**Proteins co-purifying with HA-tagged CGAF1 from Toxoplasma gondii tachyzoites**

CGAF1 is an endoplasmic reticulum membrane protein found only in the Sarcocystidae. It was identified near the parasite's guanylate cyclase, which makes the cGMP that drives motility, invasion and egress. Here, CGAF1 carrying an auxin-inducible degron and a triple HA tag was pulled down with anti-HA beads from lysed RH tachyzoites. The comparison is against the same pull-down from the untagged parental line, so proteins enriched over that background are candidate CGAF1 partners.

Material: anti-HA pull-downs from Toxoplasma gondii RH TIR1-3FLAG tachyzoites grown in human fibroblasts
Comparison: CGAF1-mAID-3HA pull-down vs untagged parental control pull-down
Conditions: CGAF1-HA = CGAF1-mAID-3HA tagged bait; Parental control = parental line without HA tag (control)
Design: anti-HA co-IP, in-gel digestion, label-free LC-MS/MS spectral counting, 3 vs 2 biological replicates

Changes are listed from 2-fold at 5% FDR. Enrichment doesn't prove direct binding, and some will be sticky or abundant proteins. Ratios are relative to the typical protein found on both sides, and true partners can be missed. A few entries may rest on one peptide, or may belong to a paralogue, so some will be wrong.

Of 551 proteins compared, 2 were enriched.

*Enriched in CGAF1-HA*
gene	protein	factor	replicates agreeing
GC	Guanylate cyclase	92×	3/3
TGGT1_294940	cdc50.1-guanylate cyclase assembly factor 1 CGAF1 (bait)	84×	3/3

The guanylate cyclase itself was enriched about as strongly as the CGAF1 bait, which points to a direct or close association between the two in the ER. Enrichment was estimated from spectral counts, so partners that yield few peptides may not stand out. The parasites were harvested from human fibroblast cultures, so host proteins can contribute to the background.